## Mus musculus Nrxn3 Neurexin-3

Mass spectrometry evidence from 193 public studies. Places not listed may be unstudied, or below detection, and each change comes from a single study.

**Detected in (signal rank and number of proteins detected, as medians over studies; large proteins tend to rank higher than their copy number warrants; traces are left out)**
- cerebrospinal fluid; no. 140 of 900 (8 studies, middle half 110 to 180)
- thalamus; no. 510 of 5200 (2 studies, 290 to 730)
- brainstem; no. 670 of 5000 (2 studies, 590 to 750)
- frontal cortex; no. 780 of 5400 (2 studies, 390 to 1200)
- olfactory bulb; no. 680 of 3600 (3 studies, 320 to 730)
- quadriceps muscle; no. 630 of 3100 (1 study)
- medial prefrontal cortex; no. 600 of 2400 (1 study)
- mixed forebrain culture; no. 730 of 3300 (1 study)
- striatum; no. 1000 of 5100 (9 studies, middle half 840 to 1200)
- cerebral cortex; no. 980 of 4800 (14 studies, middle half 610 to 1300)
- prefrontal cortex; no. 1000 of 5100 (3 studies, 940 to 1200)
- hippocampus; no. 980 of 4200 (44 studies, middle half 710 to 1400)
- corpus callosum; no. 1100 of 5100 (2 studies, 430 to 1800)
- brain; no. 1200 of 5200 (40 studies, middle half 720 to 1500)
- neural retina; no. 1300 of 6200 (2 studies, 860 to 1700)
- ventral tegmental area; no. 940 of 3200 (1 study)
- cortex; no. 950 of 3400 (4 studies, 700 to 2900)
- hippocampal slice culture; no. 710 of 1700 (1 study)
- primary neurons; no. 1700 of 9200 (1 study)
- hippocampal graft (Homo sapiens with Mus musculus); no. 1600 of 7600 (1 study)
- nucleus accumbens; no. 1100 of 3400 (2 studies, 760 to 1500)
- hypothalamus; no. 1400 of 5000 (6 studies, 690 to 1700)
- medial forebrain bundle; no. 790 of 1500 (1 study)
- retina; no. 1300 of 3800 (10 studies, middle half 1200 to 1400)
- urine; no. 920 of 2000 (1 study)
- caudate putamen; no. 890 of 1500 (1 study)
- spinal cord; no. 1400 of 3300 (4 studies, 810 to 1800)
- motor cortex; no. 1200 of 2100 (1 study)
- cerebellum; no. 1600 of 3600 (11 studies, middle half 1200 to 1900)
- hippocampal CA pyramidal cell layer; no. 1600 of 3800 (1 study)
- ventral mesencephalon; no. 1000 of 1500 (1 study)
- hippocampal neurons; no. 2400 of 8000 (1 study)
- cortical neurons; no. 2300 of 6500 (4 studies, 870 to 3300)
- cultured hippocampal neurons; no. 1900 of 4400 (1 study)
- dentate gyrus; no. 1900 of 3800 (2 studies, 1600 to 2200)
- dentate gyrus granule cell layer; no. 2000 of 3700 (1 study)
- cortico-hippocampal neurons; no. 2100 of 3800 (1 study)
- midbrain; no. 2800 of 5100 (1 study)
- kidney; no. 4100 of 11000 (1 study)
- Th2 cells; no. 4200 of 7100 (1 study)
- stomach; no. 4500 of 7700 (1 study)

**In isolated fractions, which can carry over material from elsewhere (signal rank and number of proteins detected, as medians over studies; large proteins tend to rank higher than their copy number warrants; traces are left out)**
- brain, membranes; no. 170 of 3900 (3 studies, 160 to 540)
- forebrain, integral membranes; no. 130 of 1900 (1 study)
- cerebrospinal fluid, depleted of abundant proteins; no. 48 of 220 (1 study)
- brain, synaptic vesicles; no. 250 of 3100 (1 study)
- cerebral cortex, synaptoneurosomes; no. 470 of 8600 (1 study)
- hippocampus, autophagic vesicles; no. 250 of 1800 (1 study)
- striatum synaptosomes, synaptosomes; no. 300 of 2500 (1 study)
- brain, extracellular vesicles; no. 260 of 1600 (2 studies, 250 to 280)
- hippocampus, P2 membrane fraction; no. 370 of 2900 (1 study)
- hippocampus, FACS-sorted mossy fiber synaptosomes; no. 350 of 2400 (1 study)
- striatum, synaptic membranes; no. 360 of 2400 (1 study)
- brain, synaptoneurosomes; no. 540 of 4300 (1 study)
- brain, synaptosomes; no. 400 of 1800 (1 study)
- striatum, synaptosomes; no. 870 of 7800 (1 study)
- spinal cord, insoluble fraction; no. 640 of 3800 (1 study)
- synaptosomes; no. 600 of 3000 (1 study)
- retina, membranes; no. 750 of 4200 (1 study)
- hippocampus, synaptosomes; no. 740 of 4000 (4 studies, 330 to 1100)
- prefrontal cortex, synaptic membranes; no. 750 of 3100 (1 study)
- cerebral cortex, synaptosomes; no. 1200 of 8100 (1 study)
- hippocampus, synaptic membranes; no. 790 of 2900 (1 study)
- cortical neuron neurites, neurites; no. 1100 of 4500 (1 study)
- cerebellum, synaptic membranes; no. 900 of 3000 (1 study)
- cerebral cortex, cytosol; no. 1900 of 8200 (1 study)
- hippocampus, cytosol; no. 2300 of 7800 (1 study)

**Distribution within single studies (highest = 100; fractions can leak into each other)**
- brain 100, liver 12, kidney 9
- brain 100, liver 25, kidney 20
- dorsal spinal cord 100, dorsal root ganglion 5

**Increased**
- amyloid plaques of APPPS1-21 mice vs regions of non-transgenic littermates, in laser-microdissected brain tissue regions of mice: 2.4× (n=6)
- 4 weeks vs 1 week of age, in brain of C57BL/6J mice: 1.5× (n=9)
- sorafenib vs DMSO, in C2C12 mouse myotubes: 2.9× (n=3)
- chronic restraint stress vs no stress, both on control diet, in hippocampus of adult male C57BL/6 mice: 2.5× (n=8)

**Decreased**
- oxaliplatin (50 uM, 48 h) vs vehicle, in cultured dorsal root ganglion explants of adult wild-type mice: quantified only in Vehicle (n=4)

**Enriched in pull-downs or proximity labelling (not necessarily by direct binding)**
- light irradiation (100 mA) vs no light, in biotin-labeled proteins enriched from mouse cerebellum after in vivo photo-proximity labeling with GRID2 nanobody Nb381-DBF and labeling reagent 2: 4.5× (n=2)
- light irradiation (50 mA) vs 0 mA, in biotin-labeled proteins enriched from mouse cerebellum after in vivo photo-proximity labeling with GRID2 nanobody Nb381-DBF and labeling reagent 2: 4.1× (n=2)
- Nb381-DBF (GRID2-targeted) vs MBF-COOH photosensitizer, in biotin-labeled proteins enriched from mouse cerebellum after in vivo photo-proximity labeling with labeling reagent 2: 6.2× (n=2)
- anti-IgLON5 antibody-induced IgLON5 cluster proximity labeling vs control IgG labeling, in primary hippocampal neurons from wild-type neonatal mice cultured to DIV12, biotinylated by antibody-guided proximity labeling: 2.8× (n=4)
- anti-α1 IP vs anti-Gria2/3 control IP, in immunoprecipitates from mouse hippocampus extract: 15× (n=4)
- anti-α5 IP vs anti-Gria2/3 control IP, in immunoprecipitates from mouse hippocampus extract: 2.7× (n=4)
- anti-Neuroligin 2 IP vs anti-Gria2/3 control IP, in immunoprecipitates from mouse hippocampus extract: 2.1× (n=4)
- anti-α1 IP vs anti-Gria2/3 control IP, in immunoprecipitates from mouse olfactory bulb extract: 5× (n=4)
- anti-Neuroligin 2 IP vs anti-Gria2/3 control IP, in immunoprecipitates from mouse olfactory bulb extract: 2× (n=4)

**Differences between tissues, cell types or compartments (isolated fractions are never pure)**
- brain capillary fraction vs whole brain lysate, in Mus musculus: 2.4× lower (n=4)
- isolated brain endothelial cells vs full brain tissue, in Mus musculus: 21× lower (n=4)
- dorsal spinal cord vs dorsal root ganglia, in Mus musculus: 19× higher (n=6)
- kidney vs brain, in Mus musculus: 11× lower (n=2)
- kidney vs brain, in Mus musculus: 5.2× lower (n=2)
- liver vs brain, in Mus musculus: 8.1× lower (n=2)
- liver vs brain, in Mus musculus: 4.1× lower (n=2)